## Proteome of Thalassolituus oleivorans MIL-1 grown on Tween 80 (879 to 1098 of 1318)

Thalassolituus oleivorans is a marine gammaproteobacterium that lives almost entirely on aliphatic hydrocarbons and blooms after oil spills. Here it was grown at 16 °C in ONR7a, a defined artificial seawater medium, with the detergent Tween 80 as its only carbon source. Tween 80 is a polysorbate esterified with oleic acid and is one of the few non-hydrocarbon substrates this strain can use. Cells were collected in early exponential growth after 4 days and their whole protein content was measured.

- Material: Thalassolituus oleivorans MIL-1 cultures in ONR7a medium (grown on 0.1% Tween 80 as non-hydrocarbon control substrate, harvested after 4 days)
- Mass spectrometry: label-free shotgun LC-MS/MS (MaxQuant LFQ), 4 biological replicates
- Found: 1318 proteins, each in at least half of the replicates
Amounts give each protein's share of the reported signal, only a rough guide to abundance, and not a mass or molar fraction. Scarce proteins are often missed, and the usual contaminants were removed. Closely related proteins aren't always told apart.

- TOL_0429 – Type III restriction enzyme, Res subunit	66 ppm
- TOL_1348 – Outer membrane lipoprotein Slp	66 ppm
- TOL_2418 – Urea carboxylase/allophanate hydrolase	66 ppm
- TOL_2929 – Salt-induced outer membrane protein	65 ppm
- TOL_1100 – Signal transduction protein	65 ppm
- TOL_1257 – Acyl-CoA thioesterase II	65 ppm
- dnaA – Chromosomal replication initiator protein DnaA	65 ppm
- truD – tRNA pseudouridine synthase D	65 ppm
- TOL_2499 – Flagellar motor switch protein FliM	65 ppm
- bioC – Malonyl-[acyl-carrier protein] O-methyltransferase	65 ppm
- msbA – Lipid A export ATP-binding/permease protein MsbA	64 ppm
- TOL_2656 – Peptidyl-prolyl cis-trans isomerase	64 ppm
- TOL_2890 – Thioredoxin	64 ppm
- TOL_3357 – Enoyl-(Acyl-carrier-protein) reductase II	64 ppm
- surE – 5-nucleotidase SurE	64 ppm
- ubiB – Probable protein kinase UbiB	64 ppm
- TOL_0936 – Putative peptidase	63 ppm
- TOL_3033 – Ribosome-associated GTPase	63 ppm
- TOL_2123 – Lipoprotein	63 ppm
- cobT – Nicotinate-nucleotide--dimethylbenzimidazole phosphoribosyltransferase	63 ppm
- TOL_0629 – Decarboxylase family protein	62 ppm
- TOL_1791 – Cell division protein FtsK	62 ppm
- mutL – DNA mismatch repair protein MutL	62 ppm
- TOL_3000 – Probable two-component response regulator	62 ppm
- TOL_3595 – Dihydrofolate reductase	62 ppm
- TOL_1156 – NarX-like N-terminal domain-containing protein	62 ppm
- TOL_3416 – Uncharacterized protein	62 ppm
- TOL_2783 – UPF0061 protein TOL_2783	62 ppm
- TOL_2957 – Two-component response regulator NtrC	62 ppm
- zapE – Cell division protein ZapE	61 ppm, seen in 3 of 4
- TOL_0218 – Gamma-glutamyltransferase	61 ppm, seen in 3 of 4
- TOL_3099 – ABC transporter, ATP-binding protein	61 ppm
- TOL_2511 – CheY-like receiver protein	61 ppm
- TOL_0442 – AB hydrolase-1 domain-containing protein	61 ppm, seen in 3 of 4
- TOL_2498 – Flagellar motor switch protein FliN	61 ppm
- TOL_0758 – S1 motif domain-containing protein	60 ppm
- TOL_1255 – DEAD/DEAH box helicase-like protein	60 ppm
- TOL_2836 – Glutaredoxin	60 ppm
- TOL_0637 – Outer membrane protein beta-barrel domain-containing protein	60 ppm, seen in 3 of 4
- TOL_2536 – EpsT	59 ppm
- ureG – Urease accessory protein UreG	59 ppm
- TOL_3326 – Knr4/Smi1-like domain-containing protein	59 ppm
- TOL_2067 – Uncharacterized protein	59 ppm
- TOL_3017 – UPF0012 hydrolase yhcX	59 ppm
- TOL_0044 – Oxidoreductase, short chain dehydrogenase/reductase family	58 ppm
- TOL_2468 – Transcriptional regulator MetR	58 ppm
- TOL_3155 – Putative short-chain dehydrogenase	57 ppm
- TOL_1642 – Hydrolase	57 ppm, seen in 3 of 4
- TOL_1015 – Outer membrane lipoprotein-sorting protein	57 ppm
- truB – tRNA pseudouridine synthase B	57 ppm
- lolD – Lipoprotein-releasing system ATP-binding protein LolD	57 ppm
- TOL_1940 – ABC transporter-like protein	56 ppm, seen in 3 of 4
- tpiA – Triosephosphate isomerase	56 ppm
- TOL_3341 – Replicative DNA helicase	56 ppm
- lipA – Lipoyl synthase	56 ppm
- ppk – Polyphosphate kinase	56 ppm
- trmJ – tRNA (cytidine/uridine-2-O-)-methyltransferase TrmJ	56 ppm
- acpP – Acyl carrier protein	56 ppm
- TOL_0372 – Type VI secretion-associated protein, ImpA family	55 ppm
- minE – Cell division topological specificity factor	55 ppm, seen in 3 of 4
- TOL_1249 – Methyladenine glycosylase	55 ppm
- TOL_2904 – Uncharacterized protein	55 ppm
- TOL_0645 – HTH tetR-type domain-containing protein	55 ppm
- murC – UDP-N-acetylmuramate--L-alanine ligase	55 ppm
- TOL_3500 – GmrSD restriction endonucleases N-terminal domain-containing protein	55 ppm
- TOL_0266 – Bifunctional pyrimidine regulatory protein PyrR uracil phosphoribosyltransferase	55 ppm
- ccmE – Cytochrome c-type biogenesis protein CcmE	54 ppm
- TOL_1610 – ATP-dependent helicase HrpA	54 ppm
- TOL_1415 – Flagellar protein FliT	54 ppm
- TOL_0946 – Transcriptional Regulator, BadM/Rrf2 family protein	54 ppm
- TOL_1210 – Patatin	54 ppm, seen in 3 of 4
- TOL_1356 – Uncharacterized protein	54 ppm
- TOL_2302 – Putative translation factor (SUA5)	54 ppm
- TOL_3159 – Putative FAD-dependent dehydrogenase	54 ppm
- TOL_0592 – UPF0229 protein TOL_0592	54 ppm
- TOL_1040 – Helix-turn-helix domain-containing protein	53 ppm, seen in 3 of 4
- TOL_1677 – Ketoreductase domain-containing protein	53 ppm
- TOL_2165 – Membrane-fusion protein	53 ppm, seen in 3 of 4
- TOL_2600 – Type IV pilus assembly PilZ	53 ppm
- TOL_3418 – Uncharacterized protein	53 ppm, seen in 3 of 4
- cca – Multifunctional CCA protein	53 ppm
- TOL_3303 – Uncharacterized protein	53 ppm
- TOL_0743 – DNA-directed DNA polymerase	53 ppm
- TOL_0552 – Cation efflux family protein	53 ppm
- TOL_0632 – Formyltetrahydrofolate deformylase	52 ppm
- TOL_1361 – AcrA/AcrE family protein	52 ppm
- TOL_0222 – Twin-arginine translocation pathway signal	52 ppm
- proC – Pyrroline-5-carboxylate reductase	52 ppm
- thiC – Phosphomethylpyrimidine synthase	52 ppm
- TOL_2574 – Acetyltransferase	52 ppm
- TOL_3204 – Peptidyl-prolyl cis-trans isomerase	51 ppm, seen in 3 of 4
- TOL_0188 – Type I restriction-modification system, M subunit	51 ppm
- rsmH – Ribosomal RNA small subunit methyltransferase H	51 ppm
- TOL_2107 – Mannosyl-3-phosphoglycerate phosphatase	51 ppm
- TOL_2129 – Outer membrane protein assembly factor BamC	51 ppm
- TOL_3609 – 2-octaprenyl-6-methoxyphenol hydroxylase	50 ppm
- TOL_1465 – Uncharacterized protein	50 ppm
- TOL_2195 – Nucleoside-diphosphate-sugar pyrophosphorylase	50 ppm
- TOL_3217 – Farnesyl-diphosphate synthase	50 ppm
- panC – Pantothenate synthetase	50 ppm
- TOL_3580 – Exonuclease domain-containing protein	50 ppm
- TOL_2772 – Iron-dependent alcohol dehydrogenase	49 ppm
- TOL_2137 – Uncharacterized protein	48 ppm
- fliA – RNA polymerase sigma factor FliA	48 ppm
- TOL_2023 – Ribosome biogenesis GTPase A	48 ppm, seen in 3 of 4
- TOL_2205 – Glycosyltransferase	47 ppm
- TOL_2905 – GGDEF domain-containing protein	47 ppm
- TOL_0169 – HDOD domain-containing protein	47 ppm
- TOL_0078 – Cytochrome c	47 ppm, seen in 3 of 4
- TOL_0049 – Peptidase S8 and S53 subtilisin kexin sedolisin	47 ppm
- TOL_1936 – Nitroreductase	47 ppm
- TOL_0057 – DUF11 domain-containing protein	47 ppm
- gcvH – Glycine cleavage system H protein	47 ppm, seen in 3 of 4
- TOL_3029 – tRNA threonylcarbamoyladenosine biosynthesis protein TsaE	47 ppm
- TOL_3240 – Type 4 fimbrial biogenesis protein PilO	47 ppm
- TOL_3705 – Chromosome segregation ATPase	47 ppm, seen in 3 of 4
- TOL_1595 – VWA containing CoxE family protein	46 ppm
- ispH – 4-hydroxy-3-methylbut-2-enyl diphosphate reductase	46 ppm
- TOL_2151 – Thioesterase	46 ppm
- TOL_1421 – Aldehyde dehydrogenase	46 ppm
- mnmA – tRNA-specific 2-thiouridylase MnmA	46 ppm
- TOL_0203 – Exonuclease III	46 ppm
- queC – 7-cyano-7-deazaguanine synthase	45 ppm, seen in 3 of 4
- TOL_1834 – Oxidoreductase probably involved in sulfite reduction	45 ppm
- pyrF – Orotidine 5-phosphate decarboxylase	45 ppm
- TOL_2666 – Flavoprotein	45 ppm, seen in 3 of 4
- TOL_2591 – Flagellar hook protein FlgE	45 ppm
- TOL_3631 – MutT/nudix family protein	44 ppm
- TOL_1756 – Type II secretion system protein L	44 ppm
- TOL_1484 – Glycerol-3-phosphate dehydrogenase	44 ppm
- TOL_0071 – Uncharacterized protein	44 ppm
- TOL_2194 – Glycoside hydrolase family 42 N-terminal domain-containing protein	44 ppm
- TOL_3092 – Toluene tolerance ABC transporter periplasmic substrate-binding protein	44 ppm
- TOL_0798 – UDP-N-acetylmuramoyl-tripeptide--D-alanyl-D-alanine ligase	44 ppm
- TOL_1571 – Peptidase M14 domain-containing protein	43 ppm
- TOL_0926 – Histidine kinase	43 ppm
- TOL_2459 – Regulatory protein, LysR	43 ppm, seen in 3 of 4
- TOL_0913 – L-aspartate oxidase	43 ppm
- TOL_2211 – Serine acetyltransferase	43 ppm
- TOL_0271 – Response regulatory domain-containing protein	43 ppm, seen in 3 of 4
- TOL_3165 – Hydrolase	43 ppm, seen in 3 of 4
- TOL_2320 – DUF4892 domain-containing protein	43 ppm
- TOL_0244 – TonB-dependent receptor, plug	43 ppm
- TOL_0273 – Chemotaxis signal transduction protein	43 ppm
- TOL_2696 – DNA recombination protein RmuC	43 ppm
- ccmH1 – Heme lyase, subunit CcmH1	43 ppm
- TOL_3650 – ABC transporter, ATP-binding protein	42 ppm
- hisH – Imidazole glycerol phosphate synthase subunit HisH	42 ppm, seen in 3 of 4
- smc – Chromosome partition protein Smc	42 ppm
- ruvA – Holliday junction ATP-dependent DNA helicase RuvA	42 ppm
- TOL_0306 – Methyl-accepting chemotaxis protein	42 ppm
- TOL_2490 – Site-determining protein	42 ppm, seen in 3 of 4
- TOL_0741 – Succinylglutamate desuccinylase/aspartoacylase	42 ppm
- TOL_2298 – Segregation and condensation protein B	42 ppm
- TOL_3219 – Flagellar motor protein	42 ppm
- TOL_2465 – diguanylate cyclase	42 ppm, seen in 3 of 4
- TOL_2700 – Methyl-accepting chemotaxis protein	41 ppm
- TOL_1784 – Glycosyl transferase family 3 N-terminal domain-containing protein	41 ppm
- TOL_2063 – ATPase	41 ppm
- TOL_1810 – Thiamin biosynthesis lipoprotein ApbE	41 ppm
- TOL_3246 – TRAP dicarboxylate transporter subunit DctM	41 ppm, seen in 3 of 4
- TOL_0608 – Type II secretion system protein N	41 ppm
- TOL_0068 – Uncharacterized protein	41 ppm
- glnD – Bifunctional uridylyltransferase/uridylyl-removing enzyme	40 ppm
- lolC – Lipoprotein-releasing system, ABC transporter permease	40 ppm
- TOL_1562 – Amidoligase enzyme	40 ppm
- TOL_3423 – Alpha/beta hydrolase	40 ppm
- TOL_0208 – Phosphomannomutase	40 ppm, seen in 3 of 4
- trmB – tRNA (guanine-N(7)-)-methyltransferase	40 ppm
- TOL_1123 – AraC family transcriptional regulator	40 ppm
- TOL_1127 – Lipoprotein	39 ppm
- TOL_3529 – YggT family protein	39 ppm
- rimK – Probable alpha-L-glutamate ligase	39 ppm
- TOL_2752 – DUF262 domain-containing protein	39 ppm
- TOL_2033 – Cardiolipin synthetase	39 ppm
- ddl – D-alanine--D-alanine ligase	39 ppm
- TOL_1181 – Glutamine amidotransferase	39 ppm
- slmA – Nucleoid occlusion factor SlmA	39 ppm
- TOL_1601 – Tetratricopeptide repeat protein	39 ppm
- TOL_3725 – Metal-dependent hydrolase	39 ppm
- TOL_3475 – Alpha-2-macroglobulin	38 ppm
- ackA – Acetate kinase	38 ppm
- TOL_3013 – TssC1 N-terminal domain-containing protein	38 ppm
- mtnC – Enolase-phosphatase E1	38 ppm
- TOL_1540 – SPOR domain-containing protein	38 ppm, seen in 3 of 4
- TOL_0757 – DUF924 domain-containing protein	37 ppm
- TOL_2806 – Cobalamin (Vitamin B12) biosynthesis CbiX protein	37 ppm
- TOL_2259 – DUF2066 domain-containing protein	37 ppm
- TOL_2608 – MotA/TolQ/ExbB proton channel domain-containing protein	37 ppm
- TOL_3143 – Riboflavin biosynthesis protein RibD	37 ppm
- TOL_1644 – Large ribosomal RNA subunit accumulation protein YceD	37 ppm
- TOL_0377 – Type VI secretion protein, VC_A0110 family	37 ppm
- TOL_2352 – FeS assembly SUF system protein SufT	37 ppm
- TOL_0367 – Uncharacterized protein	36 ppm
- minC – Probable septum site-determining protein MinC	36 ppm
- rsmI – Ribosomal RNA small subunit methyltransferase I	36 ppm
- TOL_1090 – Porin	36 ppm
- TOL_0557 – Heavy metal response regulator	35 ppm
- TOL_1305 – Diguanylate cyclase	35 ppm
- TOL_2726 – CRM domain-containing protein	35 ppm
- TOL_3338 – TonB-dependent copper receptor	35 ppm
- TOL_0797 – UDP-N-acetylmuramyl-tripeptide synthetase	35 ppm
- TOL_0670 – Kinase	35 ppm
- TOL_0201 – Putative alpha helix protein	34 ppm
- rnc – Ribonuclease 3	34 ppm
- hemA – Glutamyl-tRNA reductase	34 ppm
- TOL_1041 – Sensory/regulatory protein RpfC	34 ppm
- TOL_3414 – Cytochrome d ubiquinol oxidase subunit I	34 ppm
- TOL_1163 – Abortive phage infection protein C-terminal domain-containing protein	34 ppm
- TOL_3160 – 23S rRNA methyltransferase	34 ppm, seen in 3 of 4
- TOL_2331 – Methyl-accepting chemotaxis protein	34 ppm
- rnt – Ribonuclease T	34 ppm, seen in 3 of 4
- queA – S-adenosylmethionine:tRNA ribosyltransferase-isomerase	34 ppm
- TOL_2685 – Amidotransferase	34 ppm
- TOL_1298 – NAD dependent epimerase/dehydratase family protein	33 ppm
- TOL_3532 – Methionine biosynthesis protein MetW	33 ppm
- TOL_2102 – Diguanylate cyclase	33 ppm, seen in 3 of 4
- TOL_2155 – Acyl-CoA dehydrogenase, C-terminal domain protein	33 ppm
- TOL_2735 – Hypothetical OpaR	33 ppm
- TOL_0317 – Metalloendopeptidase-like membrane protein	33 ppm